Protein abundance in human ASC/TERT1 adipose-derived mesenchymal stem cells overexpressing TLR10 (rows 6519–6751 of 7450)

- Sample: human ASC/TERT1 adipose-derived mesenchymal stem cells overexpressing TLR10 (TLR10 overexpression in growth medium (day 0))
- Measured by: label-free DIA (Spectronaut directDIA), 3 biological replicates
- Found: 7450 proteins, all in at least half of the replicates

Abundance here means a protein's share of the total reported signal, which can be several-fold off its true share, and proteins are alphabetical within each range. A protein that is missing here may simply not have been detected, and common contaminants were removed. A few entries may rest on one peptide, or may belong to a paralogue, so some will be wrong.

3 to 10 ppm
- ABI3BP, Target of Nesh-SH3 [Q7Z7G0]
- ADAM15, Disintegrin and metalloproteinase domain-containing protein 15 [Q13444]
- ADH6, Alcohol dehydrogenase 6 [P28332]
- AFMID, Kynurenine formamidase [Q63HM1]
- AGRN, Agrin [O00468]
- ANKRD35, Ankyrin repeat domain-containing protein 35 [Q8N283]
- ANKRD40, Ankyrin repeat domain-containing protein 40 [Q6AI12]
- ANKRD44, Serine/threonine-protein phosphatase 6 regulatory ankyrin repeat subunit B [Q8N8A2]
- ANXA3, Annexin A3 [P12429]
- ARHGAP31, Rho GTPase-activating protein 31 [Q2M1Z3]
- ARID3A, AT-rich interactive domain-containing protein 3A [Q99856]
- ARID4B, AT-rich interactive domain-containing protein 4B [Q4LE39]
- ASAP3, Arf-GAP with SH3 domain, ANK repeat and PH domain-containing protein 3 [Q8TDY4]
- ATN1, Atrophin-1 [P54259]
- ATP1B1, Sodium/potassium-transporting ATPase subunit beta-1 [P05026]
- ATP6V1E2, V-type proton ATPase subunit E 2 [Q96A05]
- ATP8B2, Phospholipid-transporting ATPase ID [P98198]
- BAG1, BAG family molecular chaperone regulator 1 [Q99933]
- BAZ2A, Bromodomain adjacent to zinc finger domain protein 2A [Q9UIF9]
- BMI1, Polycomb complex protein BMI-1 [P35226]
- BMP1, Bone morphogenetic protein 1 [P13497]
- BOLA3, BolA-like protein 3 [Q53S33]
- C2orf69, Mitochondrial protein C2orf69 [Q8N8R5]
- CABIN1, Calcineurin-binding protein cabin-1 [Q9Y6J0]
- CADM1, Cell adhesion molecule 1 [Q9BY67]
- CAMKK1, Calcium/calmodulin-dependent protein kinase kinase 1 [Q8N5S9]
- CASTOR2, Cytosolic arginine sensor for mTORC1 subunit 2 [A6NHX0]
- CDK1, Cyclin-dependent kinase 1 [P06493]
- CDK13, Cyclin-dependent kinase 13 [Q14004]
- CDR2, Cerebellar degeneration-related protein 2 [Q01850]
- CEP250, Centrosome-associated protein CEP250 [Q9BV73]
- CEP350, Centrosome-associated protein 350 [Q5VT06]
- CFAP74, Cilia- and flagella-associated protein 74 [Q9C0B2]
- CHAF1A, Chromatin assembly factor 1 subunit A [Q13111]
- CLEC16A, Protein CLEC16A [Q2KHT3]
- CLK3, Dual specificity protein kinase CLK3 [P49761]
- COPRS, Coordinator of PRMT5 and differentiation stimulator [Q9NQ92]
- CSGALNACT2, Chondroitin sulfate N-acetylgalactosaminyltransferase 2 [Q8N6G5]
- CTDSPL, CTD small phosphatase-like protein [O15194]
- CTSF, Cathepsin F [Q9UBX1]
- CTTNBP2, Cortactin-binding protein 2 [Q8WZ74]
- CXCL12, Stromal cell-derived factor 1 [P48061]
- CYP46A1, Cholesterol 24-hydroxylase [Q9Y6A2]
- DAAM1, Disheveled-associated activator of morphogenesis 1 [Q9Y4D1]
- DDX28, Probable ATP-dependent RNA helicase DDX28 [Q9NUL7]
- DDX59, Probable ATP-dependent RNA helicase DDX59 [Q5T1V6]
- DENND4B, DENN domain-containing protein 4B [O75064]
- DEPDC5, GATOR1 complex protein DEPDC5 [O75140]
- DMXL2, DmX-like protein 2 [Q8TDJ6]
- DVL1, Segment polarity protein dishevelled homolog DVL-1 [O14640]
- EFCAB14, EF-hand calcium-binding domain-containing protein 14 [O75071]
- EHMT1, Histone-lysine N-methyltransferase EHMT1 [Q9H9B1]
- ERCC4, DNA repair endonuclease XPF [Q92889]
- ESPL1, Separin [Q14674]
- ESS2, Splicing factor ESS-2 homolog [Q96DF8]
- EXPH5, Exophilin-5 [Q8NEV8]
- EXTL3, Exostosin-like 3 [O43909]
- F2R, Proteinase-activated receptor 1 [P25116]
- FAM210A, Protein FAM210A [Q96ND0]
- FAM76A, Protein FAM76A [Q8TAV0]
- FARS2, Phenylalanine--tRNA ligase, mitochondrial [O95363]
- FBXO17, F-box only protein 17 [Q96EF6]
- FBXW8, F-box/WD repeat-containing protein 8 [Q8N3Y1]
- FHIP1B, FHF complex subunit HOOK-interacting protein 1B [Q8N612]
- FILIP1L, Filamin A-interacting protein 1-like [Q4L180]
- FMN2, Formin-2 [Q9NZ56]
- FMNL1, Formin-like protein 1 [O95466]
- FSAF1, 40S small subunit processome assembly factor 1 [Q8NDD1]
- FSTL4, Follistatin-related protein 4 [Q6MZW2]
- GAB1, GRB2-associated-binding protein 1 [Q13480]
- GABPB1, GA-binding protein subunit beta-1 [Q06547]
- GLI3, Transcriptional activator GLI3 [P10071]
- GPR87, G-protein coupled receptor 87 [Q9BY21]
- GRAMD2B, GRAM domain-containing protein 2B [Q96HH9]
- GTPBP3, 5-taurinomethyluridine-[tRNA] synthase subunit GTPB3, mitochondrial [Q969Y2]
- GXYLT2, Glucoside xylosyltransferase 2 [A0PJZ3]
- HAPLN1, Hyaluronan and proteoglycan link protein 1 [P10915]
- HECA, Headcase protein homolog [Q9UBI9]
- HEYL, Hairy/enhancer-of-split related with YRPW motif-like protein [Q9NQ87]
- HNRNPA1L2, Heterogeneous nuclear ribonucleoprotein A1-like 2 [Q32P51]
- HSD11B1, 11-beta-hydroxysteroid dehydrogenase 1 [P28845]
- HSD3B7, 3 beta-hydroxysteroid dehydrogenase type 7 [Q9H2F3]
- HSF1, Heat shock factor protein 1 [Q00613]
- IFNGR1, Interferon gamma receptor 1 [P15260]
- IGSF8, Immunoglobulin superfamily member 8 [Q969P0]
- IL1RL1, Interleukin-1 receptor-like 1 [Q01638]
- IMPA2, Inositol monophosphatase 2 [O14732]
- INTS14, Integrator complex subunit 14 [Q96SY0]
- IQCD, Dynein regulatory complex protein 10 [Q96DY2]
- ITPKC, Inositol-trisphosphate 3-kinase C [Q96DU7]
- ITPR1, Inositol 1,4,5-trisphosphate-gated calcium channel ITPR1 [Q14643]
- JMJD7, Bifunctional peptidase and (3S)-lysyl hydroxylase JMJD7 [P0C870]
- KCTD5, BTB/POZ domain-containing protein KCTD5 [Q9NXV2]
- KMT2D, Histone-lysine N-methyltransferase 2D [O14686]
- LDHD, Probable D-lactate dehydrogenase, mitochondrial [Q86WU2]
- LHFPL6, LHFPL tetraspan subfamily member 6 protein [Q9Y693]
- LRP11, Low-density lipoprotein receptor-related protein 11 [Q86VZ4]
- LRP1B, Low-density lipoprotein receptor-related protein 1B [Q9NZR2]
- LRRC8E, Volume-regulated anion channel subunit LRRC8E [Q6NSJ5]
- MAFF, Transcription factor MafF [Q9ULX9]
- MAGED4, Melanoma-associated antigen D4 [Q96JG8]
- MAST4, Microtubule-associated serine/threonine-protein kinase 4 [O15021]
- MBIP, MAP3K12-binding inhibitory protein 1 [Q9NS73]
- MDN1, Midasin [Q9NU22]
- MED21, Mediator of RNA polymerase II transcription subunit 21 [Q13503]
- MED7, Mediator of RNA polymerase II transcription subunit 7 [O43513]
- MEGF8, Multiple epidermal growth factor-like domains protein 8 [Q7Z7M0]
- METTL5, rRNA N(6)-adenosine-methyltransferase METTL5 [Q9NRN9]
- MRGBP, MRG/MORF4L-binding protein [Q9NV56]
- MTCL2, Microtubule cross-linking factor 2 [O94964]
- MTNAP1, Mitochondrial nucleoid-associated protein 1 [Q9BSJ5]
- MTRR, Methionine synthase reductase [Q9UBK8]
- NAA40, N-alpha-acetyltransferase 40 [Q86UY6]
- NCAPG, Condensin complex subunit 3 [Q9BPX3]
- NEGR1, Neuronal growth regulator 1 [Q7Z3B1]
- NEK11, Serine/threonine-protein kinase Nek11 [Q8NG66]
- NFATC3, Nuclear factor of activated T-cells, cytoplasmic 3 [Q12968]
- NID2, Nidogen-2 [Q14112]
- NPHP3, Nephrocystin-3 [Q7Z494]
- NR2C2, Nuclear receptor subfamily 2 group C member 2 [P49116]
- NR2F6, Nuclear receptor subfamily 2 group F member 6 [P10588]
- NSMCE4A, Non-structural maintenance of chromosomes element 4 homolog A [Q9NXX6]
- NSRP1, Nuclear speckle splicing regulatory protein 1 [Q9H0G5]
- NUF2, Kinetochore protein Nuf2 [Q9BZD4]
- OASL, 2'-5'-oligoadenylate synthase-like protein [Q15646]
- OSCP1, Protein OSCP1 [Q8WVF1]
- PARL, Presenilin-associated rhomboid-like protein, mitochondrial [Q9H300]
- PCDH18, Protocadherin-18 [Q9HCL0]
- PCSK1, Neuroendocrine convertase 1 [P29120]
- PDE4A, 3',5'-cyclic-AMP phosphodiesterase 4A [P27815]
- PDSS2, All trans-polyprenyl-diphosphate synthase PDSS2 [Q86YH6]
- PET117, Protein PET117 homolog, mitochondrial [Q6UWS5]
- PEX1, Peroxisomal ATPase PEX1 [O43933]
- PEX12, Peroxisome assembly protein 12 [O00623]
- PEX16, Peroxisomal membrane protein PEX16 [Q9Y5Y5]
- PIAS4, E3 SUMO-protein ligase PIAS4 [Q8N2W9]
- PIBF1, Progesterone-induced-blocking factor 1 [Q8WXW3]
- PLEKHB2, Pleckstrin homology domain-containing family B member 2 [Q96CS7]
- PLEKHM1, Pleckstrin homology domain-containing family M member 1 [Q9Y4G2]
- PLXNB1, Plexin-B1 [O43157]
- POLA2, DNA polymerase alpha subunit B [Q14181]
- POLG, DNA polymerase subunit gamma-1 [P54098]
- POP5, Ribonuclease P/MRP protein subunit POP5 [Q969H6]
- PPOX, Protoporphyrinogen oxidase [P50336]
- PPP1R37, Protein phosphatase 1 regulatory subunit 37 [O75864]
- PRC1, Protein regulator of cytokinesis 1 [O43663]
- PRKD1, Serine/threonine-protein kinase D1 [Q15139]
- PRR12, Proline-rich protein 12 [Q9ULL5]
- PTPRJ, Receptor-type tyrosine-protein phosphatase eta [Q12913]
- R3HDM2, R3H domain-containing protein 2 [Q9Y2K5]
- RAB3A, Ras-related protein Rab-3A [P20336]
- RACGAP1, Rac GTPase-activating protein 1 [Q9H0H5]
- RAET1L/RAET1G/ULBP2, UL16-binding protein 6 [Q5VY80]
- RBM6, RNA-binding protein 6 [P78332]
- RBMS3, RNA-binding motif, single-stranded-interacting protein 3 [Q6XE24]
- RIN2, Ras and Rab interactor 2 [Q8WYP3]
- RMDN2, Regulator of microtubule dynamics protein 2 [Q96LZ7]
- RNASEH2B, Ribonuclease H2 subunit B [Q5TBB1]
- RNPC3, RNA-binding region-containing protein 3 [Q96LT9]
- RPP14, Ribonuclease P protein subunit p14 [O95059]
- RPS6KA4, Ribosomal protein S6 kinase alpha-4 [O75676]
- SAMD9L, Sterile alpha motif domain-containing protein 9-like [Q8IVG5]
- SEMA3C, Semaphorin-3C [Q99985]
- SEPSECS, O-phosphoseryl-tRNA(Sec) selenium transferase [Q9HD40]
- SETDB1, Histone-lysine N-methyltransferase SETDB1 [Q15047]
- SIAH1, E3 ubiquitin-protein ligase SIAH1 [Q8IUQ4]
- SLC25A19, Mitochondrial thiamine pyrophosphate carrier [Q9HC21]
- SLC26A10P, Putative solute carrier family 26 member 10P [Q8NG04]
- SLC27A3, Long-chain fatty acid transport protein 3 [Q5K4L6]
- SLC2A13, Proton myo-inositol cotransporter [Q96QE2]
- SMARCAD1, SWI/SNF-related matrix-associated actin-dependent regulator of chromatin subfamily A containing DEAD/H box 1 [Q9H4L7]
- SMG7, Nonsense-mediated mRNA decay factor SMG7 [Q92540]
- SMYD2, N-lysine methyltransferase SMYD2 [Q9NRG4]
- SNAI3, Zinc finger protein SNAI3 [Q3KNW1]
- SNX16, Sorting nexin-16 [P57768]
- SOCS5, Suppressor of cytokine signaling 5 [O75159]
- SPG11, Spatacsin [Q96JI7]
- SRPX, Sushi repeat-containing protein SRPX [P78539]
- STK11IP, Serine/threonine-protein kinase 11-interacting protein [Q8N1F8]
- STRADA, STE20-related kinase adapter protein alpha [Q7RTN6]
- SUMO2, Small ubiquitin-related modifier 2 [P61956]
- SUOX, Sulfite oxidase, mitochondrial [P51687]
- TAF12, Transcription initiation factor TFIID subunit 12 [Q16514]
- TAF2, Transcription initiation factor TFIID subunit 2 [Q6P1X5]
- TAF6, Transcription initiation factor TFIID subunit 6 [P49848]
- TAOK2, Serine/threonine-protein kinase TAO2 [Q9UL54]
- TBC1D20, TBC1 domain family member 20 [Q96BZ9]
- TBL1X, F-box-like/WD repeat-containing protein TBL1X [O60907]
- TDRD3, Tudor domain-containing protein 3 [Q9H7E2]
- TECPR1, Tectonin beta-propeller repeat-containing protein 1 [Q7Z6L1]
- TELO2, Telomere length regulation protein TEL2 homolog [Q9Y4R8]
- TGFBRAP1, Transforming growth factor-beta receptor-associated protein 1 [Q8WUH2]
- TGIF1/TGIF2, Homeobox protein TGIF1 [Q15583]
- THBS4, Thrombospondin-4 [P35443]
- TIMM23, Mitochondrial import inner membrane translocase subunit Tim23 [O14925]
- TLR3, Toll-like receptor 3 [O15455]
- TMEM101, Transmembrane protein 101 [Q96IK0]
- TMEM41B, Transmembrane protein 41B [Q5BJD5]
- TMEM9B, Transmembrane protein 9B [Q9NQ34]
- TNFSF13B, Tumor necrosis factor ligand superfamily member 13B [Q9Y275]
- TOX, Thymocyte selection-associated high mobility group box protein TOX [O94900]
- TRGC2/TRGC1, T cell receptor gamma constant 2 [P03986]
- TRMT10A, tRNA methyltransferase 10 homolog A [Q8TBZ6]
- TRMT6, tRNA (adenine(58)-N(1))-methyltransferase non-catalytic subunit TRM6 [Q9UJA5]
- TSLP, Thymic stromal lymphopoietin [Q969D9]
- TSPAN14, Tetraspanin-14 [Q8NG11]
- TUT4, Terminal uridylyltransferase 4 [Q5TAX3]
- TYW3, tRNA wybutosine-synthesizing protein 3 homolog [Q6IPR3]
- TYW5, tRNA wybutosine-synthesizing protein 5 [A2RUC4]
- UBN1, Ubinuclein-1 [Q9NPG3]
- UNC13B, Protein unc-13 homolog B [O14795]
- UNC93B1, Protein unc-93 homolog B1 [Q9H1C4]
- UPF3A, Regulator of nonsense transcripts 3A [Q9H1J1]
- UPF3B, Regulator of nonsense transcripts 3B [Q9BZI7]
- VOPP1, WW domain binding protein VOPP1 [Q96AW1]
- VWA5A, von Willebrand factor A domain-containing protein 5A [O00534]
- WBP4, WW domain-binding protein 4 [O75554]
- WDR73, Integrator complex assembly factor WDR73 [Q6P4I2]
- WDTC1, WD and tetratricopeptide repeats protein 1 [Q8N5D0]
- YAF2, YY1-associated factor 2 [Q8IY57]
- ZBED1, E3 SUMO-protein ligase ZBED1 [O96006]
- ZBTB4, Zinc finger and BTB domain-containing protein 4 [Q9P1Z0]
- ZCCHC9, Zinc finger CCHC domain-containing protein 9 [Q8N567]
- ZDHHC5, Palmitoyltransferase ZDHHC5 [Q9C0B5]
- ZDHHC8, Palmitoyltransferase ZDHHC8 [Q9ULC8]
- ZFC3H1, Zinc finger C3H1 domain-containing protein [O60293]
- ZGPAT, Zinc finger CCCH-type with G patch domain-containing protein [Q8N5A5]
- ZMYM3, Zinc finger MYM-type protein 3 [Q14202]
- ZNF106, Zinc finger protein 106 [Q9H2Y7]
- ZNF316, Zinc finger protein 316 [A6NFI3]
- ZNF516, Zinc finger protein 516 [Q92618]
- ZNF618, Zinc finger protein 618 [Q5T7W0]
- ZNHIT2, Zinc finger HIT domain-containing protein 2 [Q9UHR6]